Proteins in human follicular fluid from small antral follicles (rows 1–244 of 978)

Follicular fluid fills the antrum of the ovarian follicle and bathes the oocyte and its surrounding granulosa cells. It forms largely from blood plasma that filters across the follicle wall, with additions secreted by the follicle's own cells. These samples came from small antral follicles of women whose ovarian tissue was collected for fertility preservation. Fluid from follicles holding viable oocytes and from follicles holding atretic, degenerating oocytes is pooled here.

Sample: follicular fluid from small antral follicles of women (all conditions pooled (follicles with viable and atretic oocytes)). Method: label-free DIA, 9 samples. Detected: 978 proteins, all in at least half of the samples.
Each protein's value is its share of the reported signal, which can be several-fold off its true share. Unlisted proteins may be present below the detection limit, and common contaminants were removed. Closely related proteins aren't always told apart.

* ALB (Albumin) [P02768]	27%
* P0DOX5 (Immunoglobulin gamma-1 heavy chain)	8.5%
* SERPINA1 (Alpha-1-antitrypsin) [P01009]	5.8%
* P0DOX7 (Immunoglobulin kappa light chain)	4.9%
* IGHG3 (Immunoglobulin heavy constant gamma 3) [P01860]	4.1%
* TF (Serotransferrin) [P02787]	3.6%
* P0DOX2 (Immunoglobulin alpha-2 heavy chain)	2.4%
* IGKC (Immunoglobulin kappa constant) [P01834]	2.3%
* HP (Haptoglobin) [P00738]	2.3%
* TTR (Transthyretin) [P02766]	2.2%
* APOA1 (Apolipoprotein A-I) [P02647]	2.2%
* HPX (Hemopexin) [P02790]	2%
* IGHG2 (Immunoglobulin heavy constant gamma 2) [P01859]	1.5%
* P0DOX8 (Immunoglobulin lambda-1 light chain)	1.5%
* IGLC7 (Immunoglobulin lambda constant 7) [A0M8Q6]	1.4%
* AFM (Afamin) [P43652]	1.4%
* IGHA1 (Immunoglobulin heavy constant alpha 1) [P01876]	1.1%
* IGLC3 (Immunoglobulin lambda constant 3) [P0DOY3]	1.1%
* FGB (Fibrinogen beta chain) [P02675]	0.88%
* C3 (Complement C3) [P01024]	0.77%
* ORM1 (Alpha-1-acid glycoprotein 1) [P02763]	0.76%
* FGG (Fibrinogen gamma chain) [P02679]	0.67%
* IGKV2-30 (Immunoglobulin kappa variable 2-30) [P06310]	0.67%
* SERPINC1 (Antithrombin-III) [P01008]	0.64%
* FGA (Fibrinogen alpha chain) [P02671]	0.64%
* CLU (Clusterin) [P10909]	0.6%
* APOH (Beta-2-glycoprotein 1) [P02749]	0.58%
* GC (Vitamin D-binding protein) [P02774]	0.58%
* SERPINA3 (Alpha-1-antichymotrypsin) [P01011]	0.57%
* IGHG4 (Immunoglobulin heavy constant gamma 4) [P01861]	0.5%
* CP (Ceruloplasmin) [P00450]	0.46%
* AHSG (Alpha-2-HS-glycoprotein) [P02765]	0.44%
* VTN (Vitronectin) [P04004]	0.42%
* IGKV3D-11/IGKV3-11 (Immunoglobulin kappa variable 3D-11) [A0A0A0MRZ8]	0.39%
* ORM2 (Alpha-1-acid glycoprotein 2) [P19652]	0.36%
* A2M (Alpha-2-macroglobulin) [P01023]	0.35%
* A1BG (Alpha-1B-glycoprotein) [P04217]	0.35%
* IGKV3-20 (Immunoglobulin kappa variable 3-20) [P01619]	0.35%
* SERPING1 (Plasma protease C1 inhibitor) [P05155]	0.34%
* IGHV3-74 (Immunoglobulin heavy variable 3-74) [A0A0B4J1X5]	0.34%
* KNG1 (Kininogen-1) [P01042]	0.33%
* AMBP (Protein AMBP) [P02760]	0.31%
* C4B (Complement C4-B) [P0C0L5]	0.3%
* CFB (Complement factor B) [P00751]	0.28%
* ITIH2 (Inter-alpha-trypsin inhibitor heavy chain H2) [P19823]	0.27%
* IGKV4-1 (Immunoglobulin kappa variable 4-1) [P06312]	0.26%
* ITIH1 (Inter-alpha-trypsin inhibitor heavy chain H1) [P19827]	0.24%
* IGHV3-15 (Immunoglobulin heavy variable 3-15) [A0A0B4J1V0]	0.24%
* PLG (Plasminogen) [P00747]	0.23%
* AZGP1 (Zinc-alpha-2-glycoprotein) [P25311]	0.22%
* APOD (Apolipoprotein D) [P05090]	0.21%
* ACTB (Actin, cytoplasmic 1) [P60709]	0.21%
* F2 (Prothrombin) [P00734]	0.2%
* H2AX (Histone H2AX) [P16104]	0.19%
* ITIH4 (Inter-alpha-trypsin inhibitor heavy chain H4) [Q14624]	0.18%
* H2BC12/H2BC5/H2BC4/… (Histone H2B type 1-K) [O60814]	0.18%
* IGLV3-9 (Immunoglobulin lambda variable 3-9) [A0A075B6K5]	0.17%
* IGHV3-7 (Immunoglobulin heavy variable 3-7) [P01780]	0.17%
* CFH (Complement factor H) [P08603]	0.17%
* AGT (Angiotensinogen) [P01019]	0.16%
* H4C1 (Histone H4) [P62805]	0.16%
* APOA2 (Apolipoprotein A-II) [P02652]	0.16%
* P0DOX6 (Immunoglobulin mu heavy chain)	0.15%
* PON1 (Serum paraoxonase/arylesterase 1) [P27169]	0.14%
* APOA4 (Apolipoprotein A-IV) [P06727]	0.14%
* GSN (Gelsolin) [P06396]	0.14%
* C9 (Complement component C9) [P02748]	0.13%
* HSPG2 (Basement membrane-specific heparan sulfate proteoglycan core protein) [P98160]	0.13%
* IGHV4-34 (Immunoglobulin heavy variable 4-34) [P06331]	0.13%
* HBD (Hemoglobin subunit delta) [P02042]	0.12%
* HBB (Hemoglobin subunit beta) [P68871]	0.12%
* RBP4 (Retinol-binding protein 4) [P02753]	0.12%
* IGHV4-4 (Immunoglobulin heavy variable 4-4) [A0A075B6R2]	0.12%
* IGHV1-8 (Immunoglobulin heavy variable 1-8) [P0DP01]	0.12%
* IGHV1-2 (Immunoglobulin heavy variable 1-2) [P23083]	0.12%
* IGKV1-39/IGKV1D-39 (Immunoglobulin kappa variable 1-39) [P01597]	0.12%
* IGHV3-23 (Immunoglobulin heavy variable 3-23) [P01764]	0.11%
* C4A (Complement C4-A) [P0C0L4]	0.11%
* SAA4 (Serum amyloid A-4 protein) [P35542]	0.11%
* SERPINF2 (Alpha-2-antiplasmin) [P08697]	0.11%
* IGHV6-1 (Immunoglobulin heavy variable 6-1) [A0A0B4J1U7]	0.1%
* HBA1 (Hemoglobin subunit alpha) [P69905]	0.096%
* IGHM (Immunoglobulin heavy constant mu) [P01871]	0.094%
* IGLV1-47 (Immunoglobulin lambda variable 1-47) [P01700]	0.092%
* FN1 (Fibronectin) [P02751]	0.091%
* IGKV1D-33/IGKV1-33 (Immunoglobulin kappa variable 1D-33) [P01593]	0.09%
* SERPIND1 (Heparin cofactor 2) [P05546]	0.089%
* HRG (Histidine-rich glycoprotein) [P04196]	0.088%
* IGKV1-27 (Immunoglobulin kappa variable 1-27) [A0A075B6S5]	0.086%
* C7 (Complement component C7) [P10643]	0.086%
* SERPINA6 (Corticosteroid-binding globulin) [P08185]	0.084%
* VCAN (Versican core protein) [P13611]	0.082%
* H3-7 (Histone H3-7) [Q5TEC6]	0.08%
* IGLV3-1 (Immunoglobulin lambda variable 3-1) [P01715]	0.076%
* IGLV3-10 (Immunoglobulin lambda variable 3-10) [A0A075B6K4]	0.076%
* PGLYRP2 (N-acetylmuramoyl-L-alanine amidase) [Q96PD5]	0.075%
* IGKV3D-15 (Immunoglobulin kappa variable 3D-15) [A0A087WSY6]	0.072%
* IGHV3-30/IGHV3-30-5 (Immunoglobulin heavy variable 3-30) [P01768]	0.065%
* F12 (Coagulation factor XII) [P00748]	0.064%
* IGHV3-49 (Immunoglobulin heavy variable 3-49) [A0A0A0MS15]	0.061%
* IGHV3-9 (Immunoglobulin heavy variable 3-9) [P01782]	0.059%
* SERPINF1 (Pigment epithelium-derived factor) [P36955]	0.059%
* IGLV1-51 (Immunoglobulin lambda variable 1-51) [P01701]	0.059%
* APCS (Serum amyloid P-component) [P02743]	0.058%
* IGHV5-51 (Immunoglobulin heavy variable 5-51) [A0A0C4DH38]	0.057%
* LRG1 (Leucine-rich alpha-2-glycoprotein) [P02750]	0.056%
* CFI (Complement factor I) [P05156]	0.056%
* C8G (Complement component C8 gamma chain) [P07360]	0.056%
* APOC3 (Apolipoprotein C-III) [P02656]	0.055%
* JCHAIN (Immunoglobulin J chain) [P01591]	0.053%
* IGLV7-46 (Immunoglobulin lambda variable 7-46) [A0A075B6I9]	0.053%
* APOC1 (Apolipoprotein C-I) [P02654]	0.052%
* C5 (Complement C5) [P01031]	0.051%
* IGLV3-19 (Immunoglobulin lambda variable 3-19) [P01714]	0.051%
* C6 (Complement component C6) [P13671]	0.05%
* IGKV2D-29 (Immunoglobulin kappa variable 2D-29) [A0A075B6S2]	0.05%
* CLEC3B (Tetranectin) [P05452]	0.05%
* IGKV1-5 (Immunoglobulin kappa variable 1-5) [P01602]	0.049%
* APOM (Apolipoprotein M) [O95445]	0.048%
* GAPDH (Glyceraldehyde-3-phosphate dehydrogenase) [P04406]	0.047%
* APOE (Apolipoprotein E) [P02649]	0.047%
* SERPINA4 (Kallistatin) [P29622]	0.047%
* IGHV2-70D (Immunoglobulin heavy variable 2-70D) [A0A0C4DH43]	0.046%
* RBP1 (Retinol-binding protein 1) [P09455]	0.044%
* KLKB1 (Plasma kallikrein) [P03952]	0.044%
* IGHV3-35 (Probable non-functional immunoglobulin heavy variable 3-35) [A0A0C4DH35]	0.04%
* IGKV2D-24/IGKV2-24 (Probable non-functional immunoglobulin kappa variable 2D-24) [A0A075B6R9]	0.039%
* TUBA1C (Tubulin alpha-1C chain) [Q9BQE3]	0.038%
* CFHR1 (Complement factor H-related protein 1) [Q03591]	0.037%
* C2 (Complement C2) [P06681]	0.036%
* HPR (Haptoglobin-related protein) [P00739]	0.036%
* LGALS3BP (Galectin-3-binding protein) [Q08380]	0.035%
* IGFALS (Insulin-like growth factor-binding protein complex acid labile subunit) [P35858]	0.034%
* IGHV3-64D (Immunoglobulin heavy variable 3-64D) [A0A0J9YX35]	0.033%
* PGM1 (Phosphoglucomutase-1) [P36871]	0.033%
* C8B (Complement component C8 beta chain) [P07358]	0.033%
* C8A (Complement component C8 alpha chain) [P07357]	0.033%
* GSTA1 (Glutathione S-transferase A1) [P08263]	0.033%
* FBLN1 (Fibulin-1) [P23142]	0.032%
* CFHR5 (Complement factor H-related protein 5) [Q9BXR6]	0.032%
* IGLV3-27 (Immunoglobulin lambda variable 3-27) [P01718]	0.029%
* SERPINA7 (Thyroxine-binding globulin) [P05543]	0.028%
* LUM (Lumican) [P51884]	0.028%
* C1S (Complement C1s subcomponent) [P09871]	0.028%
* SERPINE2 (Glia-derived nexin) [P07093]	0.028%
* APOL1 (Apolipoprotein L1) [O14791]	0.028%
* IGLV1-40 (Immunoglobulin lambda variable 1-40) [P01703]	0.028%
* PRDX2 (Peroxiredoxin-2) [P32119]	0.026%
* P0DOX3 (Immunoglobulin delta heavy chain)	0.026%
* IGHV4-28 (Immunoglobulin heavy variable 4-28) [A0A0C4DH34]	0.025%
* IGHV5-10-1 (Immunoglobulin heavy variable 5-10-1) [A0A0J9YXX1]	0.024%
* H3C1/H3-4/H3C15 (Histone H3.1) [P68431]	0.024%, found in 8 of 9
* IGLV8-61 (Immunoglobulin lambda variable 8-61) [A0A075B6I0]	0.023%
* IGHV3-73 (Immunoglobulin heavy variable 3-73) [A0A0B4J1V6]	0.022%
* C1QC (Complement C1q subcomponent subunit C) [P02747]	0.022%
* EEF1A1/EEF1A1P5 (Elongation factor 1-alpha 1) [P68104]	0.022%
* SELENOP (Selenoprotein P) [P49908]	0.021%
* IGKV2-40/IGKV2D-40 (Immunoglobulin kappa variable 2-40) [A0A087WW87]	0.021%
* GPX3 (Glutathione peroxidase 3) [P22352]	0.02%
* C1QB (Complement C1q subcomponent subunit B) [P02746]	0.02%
* IGKV1D-13/IGKV1-13 (Immunoglobulin kappa variable 1D-13) [A0A0B4J2D9]	0.02%, found in 7 of 9
* BTD (Biotinidase) [P43251]	0.02%
* COL6A3 (Collagen alpha-3(VI) chain) [P12111]	0.02%
* PPIA (Peptidyl-prolyl cis-trans isomerase A) [P62937]	0.02%
* ECM1 (Extracellular matrix protein 1) [Q16610]	0.02%
* C4BPA (C4b-binding protein alpha chain) [P04003]	0.019%
* LCP1 (Plastin-2) [P13796]	0.019%
* CPN2 (Carboxypeptidase N subunit 2) [P22792]	0.019%
* IGLV3-21 (Immunoglobulin lambda variable 3-21) [P80748]	0.018%
* HABP2 (Factor VII-activating protease) [Q14520]	0.018%
* ITIH3 (Inter-alpha-trypsin inhibitor heavy chain H3) [Q06033]	0.018%
* HSP90AB1 (Heat shock protein HSP 90-beta) [P08238]	0.018%
* IGKV1-17 (Immunoglobulin kappa variable 1-17) [P01599]	0.017%
* CPB2 (Carboxypeptidase B2) [Q96IY4]	0.017%
* IGFBP3 (Insulin-like growth factor-binding protein 3) [P17936]	0.016%
* YWHAQ (14-3-3 protein theta) [P27348]	0.016%
* F9 (Coagulation factor IX) [P00740]	0.016%
* H2AC4/H2AC25 (Histone H2A type 1-B/E) [P04908]	0.016%, found in 8 of 9
* IGHV3-38 (Probable non-functional immunoglobulin heavy variable 3-38) [A0A0C4DH36]	0.016%
* FLNB (Filamin-B) [O75369]	0.015%, found in 8 of 9
* C1QA (Complement C1q subcomponent subunit A) [P02745]	0.015%
* F10 (Coagulation factor X) [P00742]	0.015%
* TUBB (Tubulin beta chain) [P07437]	0.015%
* TUBA1A (Tubulin alpha-1A chain) [Q71U36]	0.014%
* IGKV6-21 (Immunoglobulin kappa variable 6-21) [A0A0C4DH24]	0.014%
* SERPINA5 (Plasma serine protease inhibitor) [P05154]	0.014%
* IGLV4-69 (Immunoglobulin lambda variable 4-69) [A0A075B6H9]	0.014%
* PROS1 (Vitamin K-dependent protein S) [P07225]	0.014%
* CFHR2 (Complement factor H-related protein 2) [P36980]	0.014%
* SHBG (Sex hormone-binding globulin) [P04278]	0.014%
* C1RL (Complement C1r subcomponent-like protein) [Q9NZP8]	0.014%
* ENO1 (Alpha-enolase) [P06733]	0.013%
* IGLV2-18 (Immunoglobulin lambda variable 2-18) [A0A075B6J9]	0.013%
* CD5L (CD5 antigen-like) [O43866]	0.013%
* THBS1 (Thrombospondin-1) [P07996]	0.013%
* GSTP1 (Glutathione S-transferase P) [P09211]	0.013%
* PSMB7 (Proteasome subunit beta type-7) [Q99436]	0.012%, found in 7 of 9
* LBP (Lipopolysaccharide-binding protein) [P18428]	0.012%
* IGHV2-26 (Immunoglobulin heavy variable 2-26) [A0A0B4J1V2]	0.012%
* CST3 (Cystatin-C) [P01034]	0.012%
* IGKV1-8 (Immunoglobulin kappa variable 1-8) [A0A0C4DH67]	0.012%
* ALDOA (Fructose-bisphosphate aldolase A) [P04075]	0.012%
* ATRN (Attractin) [O75882]	0.012%
* IGLV6-57 (Immunoglobulin lambda variable 6-57) [P01721]	0.012%
* HSPA8 (Heat shock cognate 71 kDa protein) [P11142]	0.012%
* GPI (Glucose-6-phosphate isomerase) [P06744]	0.012%, found in 8 of 9
* IGKV1-16 (Immunoglobulin kappa variable 1-16) [P04430]	0.012%
* MIF (Macrophage migration inhibitory factor) [P14174]	0.011%
* FSCN1 (Fascin) [Q16658]	0.011%
* CPN1 (Carboxypeptidase N catalytic chain) [P15169]	0.011%
* VIM (Vimentin) [P08670]	0.011%
* LYZ (Lysozyme C) [P61626]	0.011%
* IGHV3-43 (Immunoglobulin heavy variable 3-43) [A0A0B4J1X8]	0.011%
* CD14 (Monocyte differentiation antigen CD14) [P08571]	0.011%
* PFN1 (Profilin-1) [P07737]	0.011%
* C1R (Complement C1r subcomponent) [P00736]	0.011%
* CFD (Complement factor D) [P00746]	0.01%
* IGHV3-72 (Immunoglobulin heavy variable 3-72) [A0A0B4J1Y9]	0.01%
* IGLV9-49 (Immunoglobulin lambda variable 9-49) [A0A0B4J1Y8]	0.01%
* PRDX1 (Peroxiredoxin-1) [Q06830]	0.0099%
* IGLV2-23 (Immunoglobulin lambda variable 2-23) [P01705]	0.0098%
* TMSB10 (Thymosin beta-10) [P63313]	0.0095%, found in 7 of 9
* TUBA4A (Tubulin alpha-4A chain) [P68366]	0.0095%, found in 8 of 9
* PTMA (Prothymosin alpha) [P06454]	0.0095%, found in 8 of 9
* HGFAC (Hepatocyte growth factor activator serine protease) [Q04756]	0.0095%
* SPON1 (Spondin-1) [Q9HCB6]	0.0094%
* ACAN (Aggrecan core protein) [P16112]	0.0089%
* IGHV2-5 (Immunoglobulin heavy variable 2-5) [P01817]	0.0086%
* PRDX5 (Peroxiredoxin-5, mitochondrial) [P30044]	0.0085%, found in 8 of 9
* QSOX1 (Sulfhydryl oxidase 1) [O00391]	0.0085%
* PLTP (Phospholipid transfer protein) [P55058]	0.0085%
* CNBP (CCHC-type zinc finger nucleic acid binding protein) [P62633]	0.0085%, found in 5 of 9
* TPI1 (Triosephosphate isomerase) [P60174]	0.0084%
* IGF2 (Insulin-like growth factor 2) [P01344]	0.0083%
* MDK (Midkine) [P21741]	0.0083%
* H1-4 (Histone H1.4) [P10412]	0.0082%
* CFL1 (Cofilin-1) [P23528]	0.0081%
* HSP90AA1 (Heat shock protein HSP 90-alpha) [P07900]	0.0081%
* ALDOC (Fructose-bisphosphate aldolase C) [P09972]	0.008%
* LDHB (L-lactate dehydrogenase B chain) [P07195]	0.0079%
* MST1 (Hepatocyte growth factor-like protein) [P26927]	0.0079%
* FETUB (Fetuin-B) [Q9UGM5]	0.0076%
* YWHAZ (14-3-3 protein zeta/delta) [P63104]	0.0074%
* DEFA1/DEFA3 (Neutrophil defensin 1) [P59665]	0.0073%

Albumin, immunoglobulins, alpha-1-antitrypsin, transferrin, haptoglobin and hemopexin lead the list, as expected for a fluid that is largely a plasma filtrate. Transport proteins such as transthyretin, afamin and vitamin D-binding protein, together with complement, coagulation factors and protease inhibitors, are also prominent. Values are each protein's share of the summed intensity, not absolute concentrations.